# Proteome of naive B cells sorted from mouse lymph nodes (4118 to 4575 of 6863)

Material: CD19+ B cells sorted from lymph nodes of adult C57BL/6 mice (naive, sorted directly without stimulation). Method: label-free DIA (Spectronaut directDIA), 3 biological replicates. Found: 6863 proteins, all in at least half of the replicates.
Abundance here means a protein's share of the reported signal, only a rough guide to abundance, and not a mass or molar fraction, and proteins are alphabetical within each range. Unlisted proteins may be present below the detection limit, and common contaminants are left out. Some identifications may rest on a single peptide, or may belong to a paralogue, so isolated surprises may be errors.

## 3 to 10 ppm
* Palmitoyl-protein thioesterase ABHD10, mitochondrial (Abhd10)
* Alpha/beta hydrolase domain-containing protein 17A (Abhd17a)
* Protein Abitram (Abitram)
* Activator of basal transcription 1 (Abt1)
* Short/branched chain specific acyl-CoA dehydrogenase, mitochondrial (Acadsb)
* Acyl-coenzyme A thioesterase 8 (Acot8)
* Disintegrin and metalloproteinase domain-containing protein 17 (Adam17)
* AarF domain-containing protein kinase 1 (Adck1)
* 1-acyl-sn-glycerol-3-phosphate acyltransferase beta (Agpat2)
* E9A kinase (PRKA) anchor protein 11 (Akap11)
* Chitobiosyldiphosphodolichol beta-mannosyltransferase (Alg1)
* Dol-P-Glc:Glc(2)Man(9)GlcNAc(2)-PP-Dol alpha-1,2-glucosyltransferase (Alg10b)
* Alpha-1,2-mannosyltransferase ALG9 (Alg9)
* Ankyrin repeat domain-containing protein 11 (Ankrd11)
* tRNA endonuclease ANKZF1 (Ankzf1)
* Anoctamin-10 (Ano10)
* AP-3 complex subunit mu-2 (Ap3m2)
* AP-3 complex subunit sigma-1 (Ap3s1)
* AP-3 complex subunit sigma-2 (Ap3s2)
* AP-5 complex subunit beta-1 (Ap5b1)
* AP-5 complex subunit zeta-1 (Ap5z1)
* ADP-ribosylation factor GTPase-activating protein 3 (Arfgap3)
* ADP-ribosylation factor-related protein 1 (Arfrp1)
* Rho GTPase-activating protein 18 (Arhgap18)
* ARL14 effector protein (Arl14ep)
* Armadillo repeat-containing protein 6 (Armc6)
* Acid ceramidase (Asah1)
* Activating signal cointegrator 1 complex subunit 2 (Ascc2)
* Autophagy-related protein 16-1 (Atg16l1)
* Atlastin-2 (Atl2)
* Phospholipid-transporting ATPase 11C (Atp11c)
* Sodium/potassium-transporting ATPase subunit beta-1 (Atp1b1)
* Sarcoplasmic/endoplasmic reticulum calcium ATPase 1 (Atp2a1)
* Calcium-transporting ATPase type 2C member 1 (Atp2c1)
* ATP synthase peripheral stalk subunit F6, mitochondrial (Atp5pf)
* Serine/threonine-protein kinase ATR (Atr)
* UDP-GlcNAc:betaGal beta-1,3-N-acetylglucosaminyltransferase 8 (B3gnt8)
* Protein BANP (Banp)
* Brain acid soluble protein 1 (Basp1)
* Bromodomain adjacent to zinc finger domain protein 2B (Baz2b)
* B-cell receptor-associated protein 29 (Bcap29)
* Apoptosis regulator Bcl-2 (Bcl2)
* B-cell CLL/lymphoma 7 protein family member A (Bcl7a)
* D-beta-hydroxybutyrate dehydrogenase, mitochondrial (Bdh1)
* BH3-interacting domain death agonist (Bid)
* Baculoviral IAP repeat-containing protein 2 (Birc2)
* Biogenesis of lysosome-related organelles complex 1 subunit 1 (Bloc1s1)
* Biogenesis of lysosome-related organelles complex 1 subunit 2 (Bloc1s2)
* Biogenesis of lysosome-related organelles complex 1 subunit 4 (Bloc1s4)
* Polycomb complex protein BMI-1 (Bmi1)
* BPI fold-containing family A member 2 (Bpifa2)
* BRCA1-associated protein (Brap)
* Breast cancer metastasis-suppressor 1-like protein (Brms1l)
* Bromodomain and WD repeat-containing protein 1 (Brwd1)
* Basigin (Bsg)
* BUD13 homolog (Bud13)
* Calcium/calmodulin-dependent protein kinase type II subunit gamma (Camk2g)
* Soluble calcium-activated nucleotidase 1 (Cant1)
* Calpain-7 (Capn7)
* Carnosine N-methyltransferase (Carnmt1)
* E3 ubiquitin-protein ligase Hakai (Cbll1)
* Chromobox protein homolog 7 (Cbx7)
* Coiled-coil and C2 domain-containing protein 1A (Cc2d1a)
* Coiled-coil domain-containing protein 134 (Ccdc134)
* Coiled-coil domain-containing protein 137 (Ccdc137)
* Mitochondrial potassium channel (Ccdc51)
* Coiled-coil domain-containing protein 6 (Ccdc6)
* Coiled-coil domain-containing protein 86 (Ccdc86)
* Coiled-coil domain-containing protein 88B (Ccdc88b)
* Cyclin-H (Ccnh)
* OX-2 membrane glycoprotein (Cd200)
* Codanin-1 (Cdan1)
* CDC42 small effector protein 2 (Cdc42se2)
* Cyclin-dependent kinase 17 (Cdk17)
* Cyclin-dependent kinase 6 (Cdk6)
* Threonylcarbamoyladenosine tRNA methylthiotransferase (Cdkal1)
* Cell adhesion molecule CEACAM1 (Ceacam1)
* Centromere protein V (Cenpv)
* Ceramide synthase 2 (Cers2)
* Centrin-3 (Cetn3)
* Charged multivesicular body protein 1B2 (Chmp1b2)
* Chromatin accessibility complex protein 1 (Chrac1)
* Carbohydrate sulfotransferase 3 (Chst3)
* CAP-Gly domain-containing linker protein 2 (Clip2)
* CCR4-NOT transcription complex subunit 7 (Cnot7)
* CB1 cannabinoid receptor-interacting protein 1 (Cnrip1)
* Centrobin (Cntrob)
* Cytochrome c oxidase assembly factor 7 (Coa7)
* Conserved oligomeric Golgi complex subunit 6 (Cog6)
* COMM domain-containing protein 1 (Commd1)
* COMM domain-containing protein 7 (Commd7)
* 2-methoxy-6-polyprenyl-1,4-benzoquinol methylase, mitochondrial (Coq5)
* CREB-regulated transcription coactivator 3 (Crtc3)
* A0A0G2Crystallin beta-gamma domain containing 1 (Crybg1)
* Cystatin-C (Cst3)
* Cytoplasmic tRNA 2-thiolation protein 1 (Ctu1)
* Homeobox protein cut-like 1 (Cux1)
* NADH-cytochrome b5 reductase 1 (Cyb5r1)
* Cytohesin-4 (Cyth4)
* Death-associated protein 1 (Dap)
* Death-associated protein kinase 3 (Dapk3)
* Dynactin subunit 5 (Dctn5)
* Probable ATP-dependent RNA helicase DDX59 (Ddx59)
* Protein DENND6A (Dennd6a)
* Microprocessor complex subunit DGCR8 (Dgcr8)
* Dihydroorotate dehydrogenase (quinone), mitochondrial (Dhodh)
* ATP-dependent RNA helicase DHX33 (Dhx33)
* Probable ATP-dependent RNA helicase DHX40 (Dhx40)
* Dynein axonemal assembly factor 5 (Dnaaf5)
* DnaJ homolog subfamily B member 4 (Dnajb4)
* DnaJ homolog subfamily C member 10 (Dnajc10)
* 2-(3-amino-3-carboxypropyl)histidine synthase subunit 1 (Dph1)
* 2-(3-amino-3-carboxypropyl)histidine synthase subunit 2 (Dph2)
* Diphthine methyltransferase (Dph7)
* Dipeptidyl peptidase 2 (Dpp7)
* Dipeptidyl peptidase 8 (Dpp8)
* Segment polarity protein dishevelled homolog DVL-2 (Dvl2)
* Decapping and exoribonuclease protein (Dxo)
* Cytoplasmic dynein 1 light intermediate chain 2 (Dync1li2)
* Dynein light chain Tctex-type 1 (Dynlt1)
* Dynein light chain Tctex-type 3 (Dynlt3)
* Protein ecdysoneless homolog (Ecd)
* EEF1A lysine methyltransferase 2 (Eef1akmt2)
* Elongator complex protein 6 (Elp6)
* Enolase-phosphatase E1 (Enoph1)
* Enhancer of polycomb homolog 2 (Epc2)
* Ectopic P granules protein 5 homolog (Epg5)
* Endoplasmic reticulum-Golgi intermediate compartment protein 1 (Ergic1)
* Endoplasmic reticulum-Golgi intermediate compartment protein 3 (Ergic3)
* Protein phosphatase EYA3 (Eya3)
* Coagulation factor V (F5)
* Oxaloacetate tautomerase Fahd2a, mitochondrial (Fahd2a)
* Protein FAM133B (Fam133b)
* Protein FAM169B (Fam169b)
* Protein FAM91A1 (Fam91a1)
* Protein FAM98A (Fam98a)
* F-box/LRR-repeat protein 20 (Fbxl20)
* F-box only protein 3 (Fbxo3)
* FERRY endosomal RAB5 effector complex subunit 3 (Ferry3)
* Acidic fibroblast growth factor intracellular-binding protein (Fibp)
* Peptidyl-prolyl cis-trans isomerase FKBP11 (Fkbp11)
* Protein FRA10AC1 homolog (Fra10ac1)
* 40S small subunit processome assembly factor 1 (Fsaf1)
* FYVE and coiled-coil domain-containing protein 1 (Fyco1)
* Glucose-6-phosphatase 3 (G6pc3)
* N-acetylgalactosaminyltransferase 7 (Galnt7)
* Intron Large complex component GCFC2 (Gcfc2)
* ADP-ribosylation factor-binding protein GGA3 (Gga3)
* GH3 domain-containing protein (Ghdc)
* ARF GTPase-activating protein GIT1 (Git1)
* mRNA export factor GLE1 (Gle1)
* Glycosylated lysosomal membrane protein (Glmp)
* Glutamine synthetase (Glul)
* Golgin subfamily A member 4 (Golga4)
* Vesicle transport protein GOT1B (Golt1b)
* GON-4-like protein (Gon4l)
* GPI-anchor transamidase component GPAA1 (Gpaa1)
* G patch domain-containing protein 1 (Gpatch1)
* Glutathione S-transferase kappa 1 (Gstk1)
* Glutathione S-transferase omega-1 (Gsto1)
* Maleylacetoacetate isomerase (Gstz1)
* General transcription factor IIE subunit 2 (Gtf2e2)
* General transcription factor IIH subunit 1 (Gtf2h1)
* General transcription factor IIH subunit 2 (Gtf2h2)
* General transcription factor IIH subunit 4 (Gtf2h4)
* 5-taurinomethyluridine-[tRNA] synthase subunit GTPB3, mitochondrial (Gtpbp3)
* Translation factor Guf1, mitochondrial (Guf1)
* Beta-glucuronidase (Gusb)
* Histone H1t (H1-6)
* HAUS augmin-like complex subunit 3 (Haus3)
* HAUS augmin-like complex subunit 4 (Haus4)
* HEAT repeat-containing protein 3 (Heatr3)
* Hexokinase-2 (Hk2)
* Hydroxymethylglutaryl-CoA synthase, cytoplasmic (Hmgcs1)
* BLOC-2 complex member HPS3 (Hps3)
* Iron-sulfur cluster co-chaperone protein HscB (Hscb)
* 11-beta-hydroxysteroid dehydrogenase 1 (Hsd11b1)
* HSPB1-associated protein 1 (Hspbap1)
* Insulin-like growth factor 2 (Igf2)
* Insulin-like growth factor-binding protein 2 (Igfbp2)
* Ig heavy chain V region 3-6 (Ighv3-6)
* Inhibitor of growth protein 1 (Ing1)
* INO80 complex subunit C (Ino80c)
* Inositol polyphosphate 5-phosphatase K (Inpp5k)
* Integrator complex subunit 15 (Ints15)
* Importin-13 (Ipo13)
* Immunity-related GTPase family Q protein (Irgq)
* Integrin beta-1 (Itgb1)
* Protein jagunal homolog 1 (Jagn1)
* Transcription factor JunD (Jund)
* A0A0U1Potassium channel tetramerisation domain containing 14 (Kctd14)
* KH homology domain-containing protein 4 (Khdc4)
* DNA/RNA-binding protein KIN17 (Kin)
* Importin subunit alpha-1 (Kpna2)
* Krev interaction trapped protein 1 (Krit1)
* Protein KTI12 homolog (Kti12)
* KxDL motif-containing protein 1 (Kxd1)
* Kynurenine--oxoglutarate transaminase 1 (Kyat1)
* Endoribonuclease LACTB2 (Lactb2)
* Lymphocyte activation gene 3 protein (Lag3)
* La-related protein 4 (Larp4)
* Galectin-8 (Lgals8)
* Lethal(2) giant larvae protein homolog 1 (Llgl1)
* Endoplasmic reticulum junction formation protein lunapark (Lnpk)
* Lysophosphatidylcholine acyltransferase 2 (Lpcat2)
* Lipoma-preferred partner homolog (Lpp)
* Alpha-2-macroglobulin receptor-associated protein (Lrpap1)
* Leucine-rich repeat-containing protein 20 (Lrrc20)
* Leucine-rich repeat-containing protein 57 (Lrrc57)
* Lymphocyte antigen 6E (Ly6e)
* LYR motif-containing protein 4 (Lyrm4)
* ADP-ribose glycohydrolase MACROD1 (Macrod1)
* E3 ubiquitin-protein transferase MAEA (Maea)
* Transcription factor MafK (Mafk)
* m-AAA protease-interacting protein 1, mitochondrial (Maip1)
* Lysosomal alpha-mannosidase (Man2b1)
* Dual specificity mitogen-activated protein kinase kinase 6 (Map2k6)
* Dual specificity mitogen-activated protein kinase kinase 7 (Map2k7)
* MAP7 domain-containing protein 1 (Map7d1)
* MAP/microtubule affinity-regulating kinase 3 (Mark3)
* Methionine--tRNA ligase, mitochondrial (Mars2)
* Mapk-regulated corepressor-interacting protein 1 (Mcrip1)
* Mitochondrial calcium uniporter regulator 1 (Mcur1)
* Mediator of RNA polymerase II transcription subunit 15 (Med15)
* Mediator of RNA polymerase II transcription subunit 19 (Med19)
* Mediator of RNA polymerase II transcription subunit 4 (Med4)
* Mitofusin-1 (Mfn1)
* Major facilitator superfamily domain-containing protein 10 (Mfsd10)
* MAX gene-associated protein (Mga)
* Methylated-DNA--protein-cysteine methyltransferase (Mgmt)
* Muskelin (Mkln1)
* E3 ubiquitin-protein ligase makorin-2 (Mkrn2)
* DNA mismatch repair protein Mlh1 (Mlh1)
* Target of rapamycin complex subunit LST8 (Mlst8)
* CDK-activating kinase assembly factor MAT1 (Mnat1)
* Vacuolar fusion protein MON1 homolog B (Mon1b)
* Motile sperm domain-containing protein 2 (Mospd2)
* Mitochondrial pyruvate carrier 2 (Mpc2)
* Large ribosomal subunit protein uL10m (Mrpl10)
* Large ribosomal subunit protein uL18m (Mrpl18)
* Large ribosomal subunit protein uL3m (Mrpl3)
* Large ribosomal subunit protein mL40 (Mrpl40)
* Large ribosomal subunit protein mL55 (Mrpl55)
* Small ribosomal subunit protein uS15m (Mrps15)
* Small ribosomal subunit protein mS40 (Mrps18b)
* Small ribosomal subunit protein uS2m (Mrps2)
* Small ribosomal subunit protein mS26 (Mrps26)
* Small ribosomal subunit protein bS1m (Mrps28)
* Myocardin-related transcription factor B (Mrtfb)
* Cytochrome c oxidase subunit 3 (mt-Co3)
* Metal-response element-binding transcription factor 2 (Mtf2)
* Phosphatidylinositol-3,5-bisphosphate 3-phosphatase MTMR4 (Mtmr4)
* Myotubularin-related protein 9 (Mtmr9)
* Myosin-11 (Myh11)
* Myosin light chain kinase, smooth muscle (Mylk)
* Mitotic-spindle organizing protein 2 (Mzt2)
* N-alpha-acetyltransferase 30 (Naa30)
* N-acylneuraminate-9-phosphatase (Nanp)
* Nuclear receptor coactivator 1 (Ncoa1)
* Nuclear receptor coactivator 2 (Ncoa2)
* Nuclear receptor coactivator 6 (Ncoa6)
* Nucleoporin NDC1 (Ndc1)
* NADH dehydrogenase [ubiquinone] 1 alpha subcomplex assembly factor 4 (Ndufaf4)
* NADH dehydrogenase (ubiquinone) complex I, assembly factor 6 (Ndufaf6)
* Nuclear envelope integral membrane protein 1 (Nemp1)
* NPC intracellular cholesterol transporter 1 (Npc1)
* Ribosome biogenesis protein NSA2 homolog (Nsa2)
* tRNA (cytosine(72)-C(5))-methyltransferase NSUN6 (Nsun6)
* N-terminal Xaa-Pro-Lys N-methyltransferase 1 (Ntmt1)
* Iron-sulfur cluster transfer protein NUBPL (Nubpl)
* Diphosphoinositol polyphosphate phosphohydrolase 3-alpha (Nudt10/Nudt11)
* ADP-ribose pyrophosphatase, mitochondrial (Nudt9)
* Outer dynein arm-docking complex subunit 3 (ODAD3)
* Origin recognition complex subunit 3 (Orc3)
* Deubiquitinase OTUD6B (Otud6b)
* Ig kappa chain V-V region HP 91A3 (P01648)
* Ig lambda-1 chain V region (P01723)
* P2X purinoceptor 4 (P2rx4)
* Presenilin-associated rhomboid-like protein, mitochondrial (Parl)
* Protein PAXX (Paxx)
* Pre-B-cell leukemia transcription factor-interacting protein 1 (Pbxip1)
* Choline-phosphate cytidylyltransferase A (Pcyt1a)
* Programmed cell death protein 2 (Pdcd2)
* Phosducin-like protein (Pdcl)
* PDZ and LIM domain protein 7 (Pdlim7)
* PDZ domain-containing protein 8 (Pdzd8)
* Peflin (Pef1)
* Protein pelota homolog (Pelo)
* Phosphatase and actin regulator 4 (Phactr4)
* Phosphorylated adapter RNA export protein (Phax)
* PHD and RING finger domain-containing protein 1 (Phrf1)
* GPI alpha-1,2-mannosyltransferase 3 (Pigb)
* GPI-anchor transamidase component PIGU (Pigu)
* Phosphatidylinositol 4-phosphate 5-kinase type-1 alpha (Pip5k1a)
* Pleckstrin homology domain-containing family M member 1 (Plekhm1)
* Pleckstrin homology domain-containing family O member 1 (Plekho1)
* Patatin-like phospholipase domain-containing protein 7 (Pnpla7)
* POC1 centriolar protein homolog B (Poc1b)
* DNA polymerase delta subunit 4 (Pold4)
* DNA-directed RNA polymerase I subunit RPA43 (Polr1f)
* DNA-directed RNA polymerase II subunit RPB4 (Polr2d)
* DNA-directed RNA polymerase III subunit RPC6 (Polr3f)
* POU domain class 2-associating factor 1 (Pou2af1)
* POU domain, class 2, transcription factor 1 (Pou2f1)
* Protein phosphatase 1D (Ppm1d)
* Protein phosphatase 1 regulatory subunit 12C (Ppp1r12c)
* Serine/threonine-protein phosphatase 6 regulatory subunit 2 (Ppp6r2)
* DNA primase small subunit (Prim1)
* Protein kinase C alpha type (Prkca)
* Protein arginine N-methyltransferase 3 (Prmt3)
* Proteasome assembly chaperone 3 (Psmg3)
* Protein tyrosine phosphatase type IVA 3 (Ptp4a3)
* Receptor-type tyrosine-protein phosphatase alpha (Ptpra)
* UPF0488 protein C8orf33 homolog (Q3U6N9)
* Uncharacterized protein KIAA1143 homolog (Q8K039)
* UPF0235 protein C15orf40 homolog (Q9CRC3)
* UPF0538 protein C2orf76 homolog (Q9CRW3)
* Ras-related protein Rab-19 (Rab19)
* Ras-related protein Rab-24 (Rab24)
* Ras-related protein Rab-27A (Rab27a)
* Ras-related protein Rab-33B (Rab33b)
* Ras-related protein Rab-6B (Rab6b)
* Rab GTPase-activating protein 1-like (Rabgap1l)
* Rab-like protein 6 (Rabl6)
* Cell cycle checkpoint protein RAD1 (Rad1)
* Cell cycle checkpoint protein RAD17 (Rad17)
* RAF proto-oncogene serine/threonine-protein kinase (Raf1)
* Ral GTPase-activating protein subunit alpha-1 (Ralgapa1)
* RasGAP-activating-like protein 1 (Rasal1)
* Q69MKIAA0846 protein (Rasgrp3)
* Putative RNA-binding protein 15B (Rbm15b)
* RING finger and CHY zinc finger domain-containing protein 1 (Rchy1)
* RAB11-binding protein RELCH (Relch)
* Regulatory factor X-associated protein (Rfxap)
* Rho-related GTP-binding protein RhoH (Rhoh)
* Rapamycin-insensitive companion of mTOR (Rictor)
* RAB7A-interacting MON1-CCZ1 complex subunit 1 (Rimoc1)
* Regulator of microtubule dynamics protein 3 (Rmdn3)
* RNA-binding region-containing protein 3 (Rnpc3)
* Ribulose-phosphate 3-epimerase (Rpe)
* Ribonuclease P protein subunit p14 (Rpp14)
* Ribosomal protein S6 kinase beta-2 (Rps6kb2)
* Ribosomal RNA processing protein 36 homolog (Rrp36)
* Retinoic acid receptor RXR-beta (Rxrb)
* Protein S100-A4 (S100a4)
* SAM domain-containing protein SAMSN-1 (Samsn1)
* Secernin-3 (Scrn3)
* Protein transport protein Sec24A (Sec24a)
* Selenoprotein S (Selenos)
* Small EDRK-rich factor 2 (Serf2)
* Serine incorporator 3 (Serinc3)
* Histone-lysine N-methyltransferase SETD1B (Setd1b)
* Actin-histidine N-methyltransferase (Setd3)
* Swi5-dependent recombination DNA repair protein 1 homolog (Sfr1)
* Q3N-sulfoglucosamine sulfohydrolase (Sgsh)
* SH3 and PX domain-containing protein 2A (Sh3pxd2a)
* Sharpin (Sharpin)
* E3 ubiquitin-protein ligase SHPRH (Shprh)
* NAD-dependent protein deacylase sirtuin-6 (Sirt6)
* SLAM family member 6 (Slamf6)
* Mitochondrial dicarboxylate carrier (Slc25a10)
* Solute carrier family 35 member E1 (Slc35e1)
* Probable RNA polymerase II nuclear localization protein SLC7A6OS (Slc7a6os)
* Sarcolemmal membrane-associated protein (Slmap)
* Stromal membrane-associated protein 1 (Smap1)
* SWI/SNF-related matrix-associated actin-dependent regulator of chromatin subfamily A containing DEAD/H box 1 (Smarcad1)
* Structural maintenance of chromosomes protein 2 (Smc2)
* Nonsense-mediated mRNA decay factor SMG5 (Smg5)
* Nonsense-mediated mRNA decay factor SMG7 (Smg7)
* Sphingomyelin phosphodiesterase 2 (Smpd2)
* Single-strand selective monofunctional uracil DNA glycosylase (Smug1)
* Sorbitol dehydrogenase (Sord)
* Spastin (Spast)
* Spermatogenesis-associated protein 13 (Spata13)
* 28S rRNA (uridine-N(3))-methyltransferase (Spout1)
* Protein SPT2 homolog (Spty2d1)
* Signal recognition particle 19 kDa protein (Srp19)
* Protein phosphatase Slingshot homolog 1 (Ssh1)
* Translocon-associated protein subunit gamma (Ssr3)
* Signal transducing adapter molecule 2 (Stam2)
* StAR-related lipid transfer protein 3 (Stard3)
* Sulfite oxidase, mitochondrial (Suox)
* Surfeit locus protein 2 (Surf2)
* Nesprin-2 (Syne2)
* TRAF family member-associated NF-kappa-B activator (Tank)
* Deoxyribonuclease TATDN1 (Tatdn1)
* TBC1 domain family member 10A (Tbc1d10a)
* TBC1 domain family member 8B (Tbc1d8b)
* Transcription factor 20 (Tcf20)
* Tyrosyl-DNA phosphodiesterase 1 (Tdp1)
* Tyrosyl-DNA phosphodiesterase 2 (Tdp2)
* Telomere length regulation protein TEL2 homolog (Telo2)
* Dimethyladenosine transferase 1, mitochondrial (Tfb1m)
* Transforming growth factor beta-1 proprotein (Tgfb1)
* TGF-beta receptor type-2 (Tgfbr2)
* Trimethylguanosine synthase (Tgs1)
* Thymocyte nuclear protein 1 (Thyn1)
* Tigger transposable element-derived protein 2 (Tigd2)
* Mitochondrial import inner membrane translocase subunit Tim10 (Timm10)
* Mitochondrial import inner membrane translocase subunit Tim29 (Timm29)
* TERF1-interacting nuclear factor 2 (Tinf2)
* Tight junction-associated protein 1 (Tjap1)
* Serine/threonine-protein kinase tousled-like 2 (Tlk2)
* Toll-like receptor 7 (Tlr7)
* Calcium load-activated calcium channel (Tmco1)
* Protein TMED8 (Tmed8)
* Transmembrane protein 106B (Tmem106b)
* Transmembrane protein 126A (Tmem126a)
* Transmembrane protein 201 (Tmem201)
* Transmembrane protein 254 (Tmem254)
* Cell cycle control protein 50A (Tmem30a)
* TATA element modulatory factor (Tmf1)
* Traf2 and NCK-interacting protein kinase (Tnik)
* Activated CDC42 kinase 1 (Tnk2)
* Trinucleotide repeat-containing gene 6B protein (Tnrc6b)
* TOX high mobility group box family member 4 (Tox4)
* Thiamine pyrophosphokinase 1 (Tpk1)
* tRNA selenocysteine 1-associated protein 1 (Trnau1ap)
* Pre-rRNA-processing protein TSR2 homolog (Tsr2)
* Tetratricopeptide repeat protein 33 (Ttc33)
* Tetratricopeptide repeat protein 4 (Ttc4)
* Transcription termination factor 1 (Ttf1)
* Thioredoxin domain-containing protein 9 (Txndc9)
* Ubiquitin-conjugating enzyme E2 G1 (Ube2g1)
* Ubiquitin-conjugating enzyme E2 J1 (Ube2j1)
* Uridine-cytidine kinase 2 (Uck2)
* Protein unc-119 homolog A (Unc119)
* Uroporphyrinogen-III synthase (Uros)
* Upstream stimulatory factor 1 (Usf1)
* Ubiquitin carboxyl-terminal hydrolase 16 (Usp16)
* Ubiquitin carboxyl-terminal hydrolase 34 (Usp34)
* UV-stimulated scaffold protein A (Uvssa)
* Vesicle-associated membrane protein 8 (Vamp8)
* Vitamin K epoxide reductase complex subunit 1 (Vkorc1)
* Vitamin K epoxide reductase complex subunit 1-like protein 1 (Vkorc1l1)
* Intermembrane lipid transfer protein VPS13A (Vps13a)
* Vacuolar protein sorting-associated protein 37B (Vps37b)
* Tryptophan--tRNA ligase, mitochondrial (Wars2)
* WD repeat and HMG-box DNA-binding protein 1 (Wdhd1)
* GATOR2 complex protein WDR24 (Wdr24)
* GATOR2 complex protein WDR59 (Wdr59)
* WD repeat-containing protein 89 (Wdr89)
* XIAP-associated factor 1 (Xaf1)
* Xyloside xylosyltransferase 1 (Xxylt1)
* YEATS domain-containing protein 4 (Yeats4)
* Threonylcarbamoyl-AMP synthase (Yrdc)
* YTH domain-containing family protein 1 (Ythdf1)
* Endoribonuclease ZC3H12A (Zc3h12a)
* Zinc finger CCHC domain-containing protein 17 (Zcchc17)
* Zinc finger protein 809 (Zfp809)
* Zinc finger TRAF-type-containing protein 1 (Zftraf1)
* Zinc finger X-chromosomal protein (Zfx)
* Zinc finger MIZ domain-containing protein 2 (Zmiz2)
* Zinc finger MYM-type protein 4 (Zmym4)
* Zinc finger protein 280D (Znf280d)
* Zinc finger protein 652 (Znf652)
* Zinc finger protein 771 (Znf771)
* Zinc finger protein 787 (Znf787)